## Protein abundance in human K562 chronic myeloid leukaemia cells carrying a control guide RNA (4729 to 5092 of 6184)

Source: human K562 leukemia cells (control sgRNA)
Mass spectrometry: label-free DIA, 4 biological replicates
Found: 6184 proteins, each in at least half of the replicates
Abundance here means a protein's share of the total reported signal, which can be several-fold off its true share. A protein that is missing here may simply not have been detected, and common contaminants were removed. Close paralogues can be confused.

| gene | description | share (ppm) | seen in |
| --- | --- | --- | --- |
| ATP11B | Phospholipid-transporting ATPase IF | 12 | 4/4 |
| PVR | Poliovirus receptor | 12 | 4/4 |
| APTX | Aprataxin | 12 | 4/4 |
| VTI1A | Vesicle transport through interaction with t-SNAREs homolog 1A | 12 | 4/4 |
| PDPK1 | 3-phosphoinositide-dependent protein kinase 1 | 12 | 4/4 |
| CALCOCO2 | Calcium-binding and coiled-coil domain-containing protein 2 | 12 | 4/4 |
| BPHL | Serine hydrolase BPHL | 12 | 4/4 |
| TIMM17A | Mitochondrial import inner membrane translocase subunit Tim17-A | 12 | 4/4 |
| EXD2 | Exonuclease 3'-5' domain-containing protein 2 | 12 | 4/4 |
| ERICH1 | Glutamate-rich protein 1 | 12 | 4/4 |
| TAX1BP1 | Tax1-binding protein 1 | 12 | 4/4 |
| APAF1 | Apoptotic protease-activating factor 1 | 12 | 4/4 |
| CDK16 | Cyclin-dependent kinase 16 | 12 | 4/4 |
| TYW1B/TYW1 | S-adenosyl-L-methionine-dependent tRNA 4-demethylwyosine synthase TYW1B | 12 | 4/4 |
| EHHADH | Peroxisomal bifunctional enzyme | 12 | 4/4 |
| INTS2 | Integrator complex subunit 2 | 11 | 4/4 |
| PEX5 | Peroxisomal targeting signal 1 receptor | 11 | 4/4 |
| SCRN3 | Secernin-3 | 11 | 4/4 |
| VPS26C | Vacuolar protein sorting-associated protein 26C | 11 | 4/4 |
| SETDB1 | Histone-lysine N-methyltransferase SETDB1 | 11 | 4/4 |
| PKN2 | Serine/threonine-protein kinase N2 | 11 | 4/4 |
| TTC7B | Tetratricopeptide repeat protein 7B | 11 | 4/4 |
| ITPR3 | Inositol 1,4,5-trisphosphate-gated calcium channel ITPR3 | 11 | 4/4 |
| STARD7 | StAR-related lipid transfer protein 7, mitochondrial | 11 | 4/4 |
| ERCC6 | DNA excision repair protein ERCC-6 | 11 | 4/4 |
| PUSL1 | tRNA pseudouridine synthase-like 1 | 11 | 4/4 |
| POLE2 | DNA polymerase epsilon subunit 2 | 11 | 4/4 |
| HAUS2 | HAUS augmin-like complex subunit 2 | 11 | 4/4 |
| CHUK | Inhibitor of nuclear factor kappa-B kinase subunit alpha | 11 | 4/4 |
| NTHL1 | Endonuclease III-like protein 1 | 11 | 4/4 |
| RB1CC1 | RB1-inducible coiled-coil protein 1 | 11 | 4/4 |
| HPS1 | BLOC-3 complex member HPS1 | 11 | 4/4 |
| MRM2 | rRNA methyltransferase 2, mitochondrial | 11 | 4/4 |
| PPP6R2 | Serine/threonine-protein phosphatase 6 regulatory subunit 2 | 11 | 4/4 |
| TBL1X/TBL1Y | F-box-like/WD repeat-containing protein TBL1X | 11 | 4/4 |
| ARV1 | Protein ARV1 | 11 | 4/4 |
| TOP3A | DNA topoisomerase 3-alpha | 11 | 4/4 |
| RNF185 | E3 ubiquitin-protein ligase RNF185 | 11 | 4/4 |
| OSBPL2 | Oxysterol-binding protein-related protein 2 | 11 | 4/4 |
| TRIP4 | Activating signal cointegrator 1 | 11 | 4/4 |
| NSD2 | Histone-lysine N-methyltransferase NSD2 | 11 | 4/4 |
| AGO3 | Protein argonaute-3 | 11 | 4/4 |
| MZT2B/MZT2A | Mitotic-spindle organizing protein 2B | 11 | 4/4 |
| HAUS6 | HAUS augmin-like complex subunit 6 | 11 | 4/4 |
| C17orf75 | Protein Njmu-R1 | 11 | 4/4 |
| TMEM259 | Membralin | 11 | 4/4 |
| VPS13A | Intermembrane lipid transfer protein VPS13A | 11 | 4/4 |
| SUOX | Sulfite oxidase, mitochondrial | 11 | 4/4 |
| ARHGEF12 | Rho guanine nucleotide exchange factor 12 | 11 | 4/4 |
| DNAJC5 | DnaJ homolog subfamily C member 5 | 11 | 4/4 |
| RAB2B | Ras-related protein Rab-2B | 11 | 4/4 |
| NR2F6 | Nuclear receptor subfamily 2 group F member 6 | 11 | 4/4 |
| ATAD2B | ATPase family AAA domain-containing protein 2B | 11 | 4/4 |
| CKS2 | Cyclin-dependent kinases regulatory subunit 2 | 11 | 4/4 |
| MED6 | Mediator of RNA polymerase II transcription subunit 6 | 11 | 4/4 |
| GATC | Glutamyl-tRNA(Gln) amidotransferase subunit C, mitochondrial | 11 | 4/4 |
| CT47A1 | Cancer/testis antigen 47A | 11 | 4/4 |
| ARFGEF2 | Brefeldin A-inhibited guanine nucleotide-exchange protein 2 | 11 | 4/4 |
| ANKLE2 | Ankyrin repeat and LEM domain-containing protein 2 | 11 | 4/4 |
| ESCO2 | N-acetyltransferase ESCO2 | 11 | 4/4 |
| HAUS3 | HAUS augmin-like complex subunit 3 | 11 | 4/4 |
| ZKSCAN8 | Zinc finger protein with KRAB and SCAN domains 8 | 11 | 4/4 |
| BNIP2 | BCL2/adenovirus E1B 19 kDa protein-interacting protein 2 | 11 | 4/4 |
| VPS53 | Vacuolar protein sorting-associated protein 53 homolog | 11 | 4/4 |
| SGO1 | Shugoshin 1 | 11 | 4/4 |
| MAU2 | MAU2 chromatid cohesion factor homolog | 11 | 4/4 |
| DENND4C | DENN domain-containing protein 4C | 11 | 4/4 |
| COQ5 | 2-methoxy-6-polyprenyl-1,4-benzoquinol methylase, mitochondrial | 11 | 4/4 |
| CTSS | Cathepsin S | 11 | 4/4 |
| EPCAM | Epithelial cell adhesion molecule | 11 | 4/4 |
| ACBD5 | Acyl-CoA-binding domain-containing protein 5 | 11 | 4/4 |
| RAP1GAP | Rap1 GTPase-activating protein 1 | 11 | 4/4 |
| CUL7 | Cullin-7 | 11 | 4/4 |
| ANKRD20A8P | Ankyrin repeat domain-containing protein 20B | 11 | 3/4 |
| GCC1 | GRIP and coiled-coil domain-containing protein 1 | 11 | 4/4 |
| RYBP | RING1 and YY1-binding protein | 11 | 4/4 |
| MIS18A | Protein Mis18-alpha | 11 | 4/4 |
| JADE1 | Protein Jade-1 | 11 | 4/4 |
| GCFC2 | Intron Large complex component GCFC2 | 11 | 4/4 |
| IMMP1L | Mitochondrial inner membrane protease subunit 1 | 11 | 4/4 |
| CFAP157 | Cilia- and flagella-associated protein 157 | 11 | 4/4 |
| DNLZ | DNL-type zinc finger protein | 11 | 4/4 |
| CFAP36 | Cilia- and flagella-associated protein 36 | 11 | 4/4 |
| GMIP | GEM-interacting protein | 11 | 4/4 |
| TRAPPC1 | Trafficking protein particle complex subunit 1 | 11 | 4/4 |
| TMEM164 | Transmembrane protein 164 | 11 | 4/4 |
| BAP1 | Ubiquitin carboxyl-terminal hydrolase BAP1 | 11 | 4/4 |
| PTDSS1 | Phosphatidylserine synthase 1 | 11 | 4/4 |
| MLXIP | MLX-interacting protein | 11 | 4/4 |
| NFATC3 | Nuclear factor of activated T-cells, cytoplasmic 3 | 11 | 4/4 |
| FCHSD1 | F-BAR and double SH3 domains protein 1 | 11 | 4/4 |
| C5orf24 | UPF0461 protein C5orf24 | 11 | 4/4 |
| MIB1 | E3 ubiquitin-protein ligase MIB1 | 11 | 4/4 |
| ZBTB11 | Zinc finger and BTB domain-containing protein 11 | 11 | 4/4 |
| DCAF6 | DDB1- and CUL4-associated factor 6 | 11 | 4/4 |
| LRRK1 | Leucine-rich repeat serine/threonine-protein kinase 1 | 11 | 4/4 |
| WWP2 | NEDD4-like E3 ubiquitin-protein ligase WWP2 | 11 | 4/4 |
| KIF15 | Kinesin-like protein KIF15 | 11 | 4/4 |
| ADAM9 | Disintegrin and metalloproteinase domain-containing protein 9 | 11 | 4/4 |
| SNTB2 | Beta-2-syntrophin | 11 | 4/4 |
| HEATR6 | HEAT repeat-containing protein 6 | 11 | 4/4 |
| NFIA | Nuclear factor 1 A-type | 11 | 4/4 |
| TMTC3 | Protein O-mannosyl-transferase TMTC3 | 11 | 4/4 |
| NDUFAF6 | NADH dehydrogenase (ubiquinone) complex I, assembly factor 6 | 11 | 4/4 |
| TTC38 | Tetratricopeptide repeat protein 38 | 11 | 4/4 |
| ZCCHC4 | rRNA N(6)-adenosine-methyltransferase ZCCHC4 | 11 | 4/4 |
| OBSL1 | Obscurin-like protein 1 | 11 | 4/4 |
| EFR3A | Protein EFR3 homolog A | 11 | 4/4 |
| LONP2 | Lon protease homolog 2, peroxisomal | 11 | 4/4 |
| SPECC1 | Cytospin-B | 11 | 4/4 |
| PPP2R2D | Serine/threonine-protein phosphatase 2A 55 kDa regulatory subunit B delta isoform | 11 | 4/4 |
| CD81 | CD81 antigen | 11 | 4/4 |
| SURF2 | Surfeit locus protein 2 | 11 | 4/4 |
| MICU2 | Calcium uptake protein 2, mitochondrial | 11 | 4/4 |
| APH1A | Gamma-secretase subunit APH-1A | 11 | 4/4 |
| ZFAND6 | AN1-type zinc finger protein 6 | 11 | 4/4 |
| MYL1/MYL3 | Myosin light chain 1/3, skeletal muscle isoform | 11 | 3/4 |
| TMEM168 | Transmembrane protein 168 | 11 | 4/4 |
| GOLGA6L6 | Golgin subfamily A member 6-like protein 6 | 11 | 4/4 |
| UBR3 | E3 ubiquitin-protein ligase UBR3 | 11 | 4/4 |
| BCAR1 | Breast cancer anti-estrogen resistance protein 1 | 11 | 4/4 |
| DENND4A | C-myc promoter-binding protein | 11 | 4/4 |
| PHF23 | PHD finger protein 23 | 11 | 4/4 |
| NMRAL1 | NmrA-like family domain-containing protein 1 | 11 | 4/4 |
| ST6GAL1 | Beta-galactoside alpha-2,6-sialyltransferase 1 | 11 | 4/4 |
| TMF1 | TATA element modulatory factor | 11 | 4/4 |
| TRIM38 | E3 ubiquitin-protein ligase TRIM38 | 11 | 4/4 |
| CFL2 | Cofilin-2 | 10 | 4/4 |
| COMMD9 | COMM domain-containing protein 9 | 10 | 4/4 |
| CCDC91 | Coiled-coil domain-containing protein 91 | 10 | 4/4 |
| RCOR3 | REST corepressor 3 | 10 | 4/4 |
| LHPP | Phospholysine phosphohistidine inorganic pyrophosphate phosphatase | 10 | 4/4 |
| KDM5A | Lysine-specific demethylase 5A | 10 | 4/4 |
| WDR37 | WD repeat-containing protein 37 | 10 | 4/4 |
| DUS1L | tRNA-dihydrouridine(16/17) synthase [NAD(P)(+)]-like | 10 | 4/4 |
| EAPP | E2F-associated phosphoprotein | 10 | 4/4 |
| NPTN | Neuroplastin | 10 | 4/4 |
| FKBPL | FK506-binding protein-like | 10 | 4/4 |
| GNAO1 | Guanine nucleotide-binding protein G(o) subunit alpha | 10 | 4/4 |
| TRMT2B | tRNA (uracil-5-)-methyltransferase homolog B | 10 | 4/4 |
| MPV17 | Mitochondrial inner membrane protein Mpv17 | 10 | 4/4 |
| TPST2 | Protein-tyrosine sulfotransferase 2 | 10 | 4/4 |
| ZNF579 | Zinc finger protein 579 | 10 | 4/4 |
| TRPC4AP | Short transient receptor potential channel 4-associated protein | 10 | 4/4 |
| UTP23 | rRNA-processing protein UTP23 homolog | 10 | 4/4 |
| SETD2 | Histone-lysine N-methyltransferase SETD2 | 10 | 4/4 |
| SGTB | Small glutamine-rich tetratricopeptide repeat-containing protein beta | 10 | 4/4 |
| SELENOO | Protein adenylyltransferase SelO, mitochondrial | 10 | 4/4 |
| RXRB | Retinoic acid receptor RXR-beta | 10 | 4/4 |
| DIS3L | DIS3-like exonuclease 1 | 10 | 4/4 |
| CENPS | Centromere protein S | 10 | 4/4 |
| INPP4A | Inositol polyphosphate-4-phosphatase type I A | 10 | 4/4 |
| RBSN | Rabenosyn-5 | 10 | 4/4 |
| KMT2A | Histone-lysine N-methyltransferase 2A | 10 | 4/4 |
| ZMYM2 | Zinc finger MYM-type protein 2 | 10 | 4/4 |
| TENT4B | Terminal nucleotidyltransferase 4B | 10 | 4/4 |
| RCHY1 | RING finger and CHY zinc finger domain-containing protein 1 | 10 | 4/4 |
| DESI1 | Desumoylating isopeptidase 1 | 10 | 4/4 |
| CRPPA | D-ribitol-5-phosphate cytidylyltransferase | 10 | 4/4 |
| RP2 | Protein XRP2 | 10 | 4/4 |
| GPN3 | GPN-loop GTPase 3 | 10 | 4/4 |
| NSD3 | Histone-lysine N-methyltransferase NSD3 | 10 | 4/4 |
| GTF2A1 | Transcription initiation factor IIA subunit 1 | 10 | 4/4 |
| NFYA | Nuclear transcription factor Y subunit alpha | 10 | 4/4 |
| COX18 | Cytochrome c oxidase assembly protein COX18, mitochondrial | 10 | 4/4 |
| CASP9 | Caspase-9 | 10 | 4/4 |
| ZMYM1 | Zinc finger MYM-type protein 1 | 10 | 4/4 |
| DHTKD1 | 2-oxoadipate dehydrogenase complex component E1 | 10 | 4/4 |
| ATG101 | Autophagy-related protein 101 | 10 | 4/4 |
| LIMD1 | LIM domain-containing protein 1 | 10 | 4/4 |
| DHDDS | Dehydrodolichyl diphosphate synthase complex subunit DHDDS | 10 | 4/4 |
| BIRC2 | Baculoviral IAP repeat-containing protein 2 | 10 | 4/4 |
| FAM177A1 | Protein FAM177A1 | 10 | 4/4 |
| ALG2 | Alpha-1,3/1,6-mannosyltransferase ALG2 | 10 | 4/4 |
| CDCP1 | CUB domain-containing protein 1 | 10 | 4/4 |
| PTRH1 | Peptidyl-tRNA hydrolase | 10 | 4/4 |
| PECAM1 | Platelet endothelial cell adhesion molecule | 10 | 4/4 |
| TSEN34 | tRNA-splicing endonuclease subunit Sen34 | 10 | 4/4 |
| SP100 | Nuclear autoantigen Sp-100 | 10 | 4/4 |
| STX8 | Syntaxin-8 | 10 | 4/4 |
| ZNF574 | Zinc finger protein 574 | 10 | 4/4 |
| BLTP2 | Bridge-like lipid transfer protein family member 2 | 10 | 4/4 |
| MAGEA9 | Melanoma-associated antigen 9 | 10 | 4/4 |
| TUBE1 | Tubulin epsilon chain | 9.9 | 4/4 |
| CYBRD1 | Plasma membrane ascorbate-dependent reductase CYBRD1 | 9.9 | 4/4 |
| RP9 | Retinitis pigmentosa 9 protein | 9.9 | 4/4 |
| PAXIP1 | PAX-interacting protein 1 | 9.9 | 4/4 |
| UAP1L1 | UDP-N-acetylhexosamine pyrophosphorylase-like protein 1 | 9.9 | 4/4 |
| EPHB4 | Ephrin type-B receptor 4 | 9.9 | 4/4 |
| TTC9C | Tetratricopeptide repeat protein 9C | 9.9 | 4/4 |
| PFKFB3 | 6-phosphofructo-2-kinase/fructose-2,6-bisphosphatase 3 | 9.9 | 4/4 |
| SMG8 | Nonsense-mediated mRNA decay factor SMG8 | 9.9 | 4/4 |
| TEC | Tyrosine-protein kinase Tec | 9.9 | 4/4 |
| NCOA7 | Nuclear receptor coactivator 7 | 9.9 | 4/4 |
| FMNL3 | Formin-like protein 3 | 9.9 | 4/4 |
| STK38L | Serine/threonine-protein kinase 38-like | 9.8 | 4/4 |
| PEX3 | Peroxisomal biogenesis factor 3 | 9.8 | 4/4 |
| SDHD | Succinate dehydrogenase [ubiquinone] cytochrome b small subunit, mitochondrial | 9.8 | 4/4 |
| BCOR | BCL-6 corepressor | 9.8 | 4/4 |
| RAD51 | DNA repair protein RAD51 homolog 1 | 9.8 | 4/4 |
| MED22 | Mediator of RNA polymerase II transcription subunit 22 | 9.8 | 4/4 |
| TRIM41 | E3 ubiquitin-protein ligase TRIM41 | 9.8 | 4/4 |
| PGS1 | CDP-diacylglycerol--glycerol-3-phosphate 3-phosphatidyltransferase, mitochondrial | 9.8 | 4/4 |
| RLIG1 | RNA ligase 1 | 9.8 | 4/4 |
| KIAA0513 | Uncharacterized protein KIAA0513 | 9.8 | 4/4 |
| AP5Z1 | AP-5 complex subunit zeta-1 | 9.7 | 4/4 |
| TBC1D9B | TBC1 domain family member 9B | 9.7 | 4/4 |
| ZBTB21 | Zinc finger and BTB domain-containing protein 21 | 9.7 | 4/4 |
| PRKACB | cAMP-dependent protein kinase catalytic subunit beta | 9.7 | 4/4 |
| NFRKB | Nuclear factor related to kappa-B-binding protein | 9.7 | 4/4 |
| TYW3 | tRNA wybutosine-synthesizing protein 3 homolog | 9.7 | 4/4 |
| PDE6D | Retinal rod rhodopsin-sensitive cGMP 3',5'-cyclic phosphodiesterase subunit delta | 9.7 | 4/4 |
| SYNJ2BP | Synaptojanin-2-binding protein | 9.7 | 4/4 |
| WEE1 | Wee1-like protein kinase | 9.7 | 4/4 |
| SSX2IP | Afadin- and alpha-actinin-binding protein | 9.7 | 4/4 |
| ICMT | Protein-S-isoprenylcysteine O-methyltransferase | 9.7 | 4/4 |
| COQ8B | Atypical kinase COQ8B, mitochondrial | 9.7 | 4/4 |
| PRRC2B | Protein PRRC2B | 9.7 | 4/4 |
| DROSHA | Ribonuclease 3 | 9.7 | 4/4 |
| KIF13A/KIF13B | Kinesin-like protein KIF13A | 9.7 | 4/4 |
| HJURP | Holliday junction recognition protein | 9.6 | 4/4 |
| TMOD1 | Tropomodulin-1 | 9.6 | 4/4 |
| MBOAT1 | Membrane-bound glycerophospholipid O-acyltransferase 1 | 9.6 | 4/4 |
| MTCL2 | Microtubule cross-linking factor 2 | 9.6 | 4/4 |
| RASSF5 | Ras association domain-containing protein 5 | 9.6 | 4/4 |
| PHF20L1 | PHD finger protein 20-like protein 1 | 9.6 | 4/4 |
| ABCD1 | ATP-binding cassette sub-family D member 1 | 9.6 | 4/4 |
| ZNF280C | Zinc finger protein 280C | 9.6 | 4/4 |
| AMZ2 | Archaemetzincin-2 | 9.6 | 4/4 |
| SYNJ2 | Synaptojanin-2 | 9.6 | 4/4 |
| CBX2 | Chromobox protein homolog 2 | 9.6 | 4/4 |
| RAB33B | Ras-related protein Rab-33B | 9.6 | 4/4 |
| DMAC2L | ATP synthase subunit s, mitochondrial | 9.6 | 4/4 |
| ESPL1 | Separin | 9.5 | 4/4 |
| ANGEL2 | Protein angel homolog 2 | 9.5 | 4/4 |
| HSPG2 | Basement membrane-specific heparan sulfate proteoglycan core protein | 9.5 | 4/4 |
| MTERF3 | Transcription termination factor 3, mitochondrial | 9.5 | 4/4 |
| COQ7 | NADPH-dependent 3-demethoxyubiquinone 3-hydroxylase, mitochondrial | 9.5 | 4/4 |
| ANAPC16 | Anaphase-promoting complex subunit 16 | 9.5 | 4/4 |
| ARNT | Aryl hydrocarbon receptor nuclear translocator | 9.5 | 4/4 |
| HMG20B | SWI/SNF-related matrix-associated actin-dependent regulator of chromatin subfamily E member 1-related | 9.5 | 4/4 |
| ZC3H8 | Zinc finger CCCH domain-containing protein 8 | 9.4 | 4/4 |
| MLYCD | Malonyl-CoA decarboxylase, mitochondrial | 9.4 | 4/4 |
| SURF1 | Surfeit locus protein 1 | 9.4 | 4/4 |
| DDX59 | Probable ATP-dependent RNA helicase DDX59 | 9.4 | 4/4 |
| RALBP1 | RalA-binding protein 1 | 9.4 | 4/4 |
| AKT1S1 | Proline-rich AKT1 substrate 1 | 9.4 | 4/4 |
| BRD9 | Bromodomain-containing protein 9 | 9.4 | 4/4 |
| AKNA | Microtubule organization protein AKNA | 9.4 | 4/4 |
| ACTMAP | Actin maturation protease | 9.4 | 4/4 |
| RAB22A | Ras-related protein Rab-22A | 9.4 | 4/4 |
| ATF7IP | Activating transcription factor 7-interacting protein 1 | 9.4 | 4/4 |
| NHSL3 | NHS-like protein 3 | 9.4 | 4/4 |
| CDIN1 | CDAN1-interacting nuclease 1 | 9.4 | 4/4 |
| REL | Proto-oncogene c-Rel | 9.4 | 4/4 |
| FAM91A1 | Protein FAM91A1 | 9.4 | 4/4 |
| ZNF800 | Zinc finger protein 800 | 9.4 | 4/4 |
| STIM2 | Stromal interaction molecule 2 | 9.3 | 4/4 |
| DICER1 | Endoribonuclease Dicer | 9.3 | 4/4 |
| KCNAB2 | Voltage-gated potassium channel subunit beta-2 | 9.3 | 4/4 |
| SIRT3 | NAD-dependent protein deacetylase sirtuin-3, mitochondrial | 9.3 | 4/4 |
| ALG6 | Dolichyl pyrophosphate Man9GlcNAc2 alpha-1,3-glucosyltransferase | 9.3 | 4/4 |
| TMED3 | Transmembrane emp24 domain-containing protein 3 | 9.3 | 4/4 |
| MALSU1 | Mitochondrial assembly of ribosomal large subunit protein 1 | 9.3 | 4/4 |
| DEGS1 | Sphingolipid delta(4)-desaturase DES1 | 9.3 | 4/4 |
| ALAS1 | 5-aminolevulinate synthase, non-specific, mitochondrial | 9.3 | 4/4 |
| ITSN2 | Intersectin-2 | 9.3 | 4/4 |
| LIAS | Lipoyl synthase, mitochondrial | 9.3 | 4/4 |
| IREB2 | Iron-responsive element-binding protein 2 | 9.3 | 4/4 |
| MLKL | Mixed lineage kinase domain-like protein | 9.2 | 4/4 |
| USP20 | Ubiquitin carboxyl-terminal hydrolase 20 | 9.2 | 4/4 |
| CEP85 | Centrosomal protein of 85 kDa | 9.2 | 4/4 |
| MEF2D | Myocyte-specific enhancer factor 2D | 9.2 | 4/4 |
| ARRDC1 | Arrestin domain-containing protein 1 | 9.2 | 4/4 |
| TDRD3 | Tudor domain-containing protein 3 | 9.2 | 4/4 |
| MRGBP | MRG/MORF4L-binding protein | 9.2 | 4/4 |
| KIF3A | Kinesin-like protein KIF3A | 9.2 | 4/4 |
| MEIS1/MEIS2 | Homeobox protein Meis1 | 9.2 | 4/4 |
| NUDT15 | Nucleotide triphosphate diphosphatase NUDT15 | 9.2 | 4/4 |
| ZDHHC3 | Palmitoyltransferase ZDHHC3 | 9.2 | 4/4 |
| TSPAN13 | Tetraspanin-13 | 9.2 | 4/4 |
| LDLRAP1 | Low density lipoprotein receptor adapter protein 1 | 9.2 | 4/4 |
| ENPP3 | Ectonucleotide pyrophosphatase/phosphodiesterase family member 3 | 9.2 | 4/4 |
| MYL6B | Myosin light chain 6B | 9.2 | 4/4 |
| KRAS | GTPase KRas | 9.1 | 4/4 |
| SLC24A4 | Sodium/potassium/calcium exchanger 4 | 9.1 | 2/4 |
| MED8 | Mediator of RNA polymerase II transcription subunit 8 | 9.1 | 4/4 |
| MAPK8IP3 | C-Jun-amino-terminal kinase-interacting protein 3 | 9.1 | 4/4 |
| SLC31A1 | High affinity copper uptake protein 1 | 9.1 | 4/4 |
| SERPINF1 | Pigment epithelium-derived factor | 9.1 | 4/4 |
| ERN1 | Serine/threonine-protein kinase/endoribonuclease IRE1 | 9.1 | 4/4 |
| NAA11 | N-alpha-acetyltransferase 11 | 9.1 | 4/4 |
| MPRIP | Myosin phosphatase Rho-interacting protein | 9.1 | 4/4 |
| MTIF3 | Translation initiation factor IF-3, mitochondrial | 9 | 4/4 |
| CLEC16A | Protein CLEC16A | 9 | 4/4 |
| DPYSL2 | Dihydropyrimidinase-related protein 2 | 9 | 4/4 |
| CNRIP1 | CB1 cannabinoid receptor-interacting protein 1 | 9 | 4/4 |
| MND1 | Meiotic nuclear division protein 1 homolog | 9 | 4/4 |
| MICAL2 | [F-actin]-monooxygenase MICAL2 | 9 | 4/4 |
| UEVLD | Ubiquitin-conjugating enzyme E2 variant 3 | 9 | 4/4 |
| ADAT3 | Probable inactive tRNA-specific adenosine deaminase-like protein 3 | 9 | 4/4 |
| MBOAT2 | Membrane-bound glycerophospholipid O-acyltransferase 2 | 9 | 4/4 |
| POM121C | Nuclear envelope pore membrane protein POM 121C | 9 | 4/4 |
| COX14 | Cytochrome c oxidase assembly protein COX14 | 8.9 | 4/4 |
| MUC1 | Mucin-1 | 8.9 | 4/4 |
| RAC3 | Ras-related C3 botulinum toxin substrate 3 | 8.9 | 4/4 |
| DSG2 | Desmoglein-2 | 8.9 | 4/4 |
| TSC2 | Tuberin | 8.9 | 4/4 |
| LLGL1 | Lethal(2) giant larvae protein homolog 1 | 8.9 | 4/4 |
| MICAL1 | [F-actin]-monooxygenase MICAL1 | 8.9 | 4/4 |
| BIRC5 | Baculoviral IAP repeat-containing protein 5 | 8.9 | 4/4 |
| MTMR14 | Phosphatidylinositol-3,5-bisphosphate 3-phosphatase MTMR14 | 8.9 | 4/4 |
| TMC6 | Transmembrane channel-like protein 6 | 8.9 | 4/4 |
| PIKFYVE | 1-phosphatidylinositol 3-phosphate 5-kinase | 8.9 | 4/4 |
| IQCB1 | IQ calmodulin-binding motif-containing protein 1 | 8.8 | 4/4 |
| PIGG | GPI ethanolamine phosphate transferase 2, catalytic subunit | 8.8 | 4/4 |
| COA4 | Cytochrome c oxidase assembly factor 4 homolog, mitochondrial | 8.8 | 4/4 |
| RIOX2 | Ribosomal oxygenase 2 | 8.8 | 4/4 |
| RC3H1 | Roquin-1 | 8.8 | 4/4 |
| KIN | DNA/RNA-binding protein KIN17 | 8.8 | 4/4 |
| ZNF732 | Zinc finger protein 732 | 8.8 | 4/4 |
| STK11IP | Serine/threonine-protein kinase 11-interacting protein | 8.8 | 4/4 |
| LIN54 | Protein lin-54 homolog | 8.8 | 4/4 |
| CLTCL1/CLTC | Clathrin heavy chain 2 | 8.8 | 4/4 |
| CAMSAP1 | Calmodulin-regulated spectrin-associated protein 1 | 8.8 | 4/4 |
| ZNF318 | Zinc finger protein 318 | 8.8 | 4/4 |
| ZNF768 | Zinc finger protein 768 | 8.7 | 4/4 |
| PIP4P1 | Type 1 phosphatidylinositol 4,5-bisphosphate 4-phosphatase | 8.7 | 3/4 |
| ZFAND3 | AN1-type zinc finger protein 3 | 8.7 | 4/4 |
| MTSS2 | Protein MTSS 2 | 8.7 | 4/4 |
| STEEP1 | STING ER exit protein | 8.7 | 4/4 |
| THEMIS2 | Protein THEMIS2 | 8.7 | 4/4 |
| SPATS2L | SPATS2-like protein | 8.7 | 4/4 |
| ADAM17 | Disintegrin and metalloproteinase domain-containing protein 17 | 8.7 | 4/4 |
| PTPN18 | Tyrosine-protein phosphatase non-receptor type 18 | 8.7 | 4/4 |
| TRUB1 | Pseudouridylate synthase TRUB1 | 8.7 | 4/4 |
| EAF1 | ELL-associated factor 1 | 8.7 | 4/4 |
| TRMU | Mitochondrial tRNA-specific 2-thiouridylase 1 | 8.7 | 4/4 |
| VPS37A | Vacuolar protein sorting-associated protein 37A | 8.7 | 4/4 |
| RAI14 | Ankycorbin | 8.6 | 4/4 |
| MBD1 | Methyl-CpG-binding domain protein 1 | 8.6 | 4/4 |
| CENPE | Centromere-associated protein E | 8.6 | 4/4 |
| FAM117A | Protein FAM117A | 8.6 | 4/4 |
| CEP76 | Centrosomal protein of 76 kDa | 8.6 | 4/4 |
| SHOC2 | Leucine-rich repeat protein SHOC-2 | 8.6 | 4/4 |
| FPGT | Fucose-1-phosphate guanylyltransferase | 8.6 | 4/4 |
| DHX34 | Probable ATP-dependent RNA helicase DHX34 | 8.6 | 4/4 |
| FAM241A | Uncharacterized protein FAM241A | 8.6 | 4/4 |
| SVIP | Small VCP/p97-interacting protein | 8.6 | 4/4 |
| HSPA2 | Heat shock-related 70 kDa protein 2 | 8.6 | 4/4 |
| DIS3L2 | DIS3-like exonuclease 2 | 8.6 | 4/4 |
| LMBRD1 | Lysosomal cobalamin transport escort protein LMBD1 | 8.6 | 4/4 |
| ATG2B | Autophagy-related protein 2 homolog B | 8.6 | 4/4 |
| SMG5 | Nonsense-mediated mRNA decay factor SMG5 | 8.6 | 4/4 |
| MRFAP1 | MORF4 family-associated protein 1 | 8.6 | 4/4 |
| CENPK | Centromere protein K | 8.5 | 4/4 |
| NAP1L5 | Nucleosome assembly protein 1-like 5 | 8.5 | 4/4 |
| CDCA2 | Cell division cycle-associated protein 2 | 8.5 | 4/4 |
| TDP1 | Tyrosyl-DNA phosphodiesterase 1 | 8.5 | 4/4 |
| SEMA3D | Semaphorin-3D | 8.5 | 4/4 |
| GPATCH11 | G patch domain-containing protein 11 | 8.5 | 4/4 |
| PIK3R2 | Phosphatidylinositol 3-kinase regulatory subunit beta | 8.5 | 4/4 |
| R3HDM1 | R3H domain-containing protein 1 | 8.5 | 4/4 |
| STXBP4 | Syntaxin-binding protein 4 | 8.5 | 4/4 |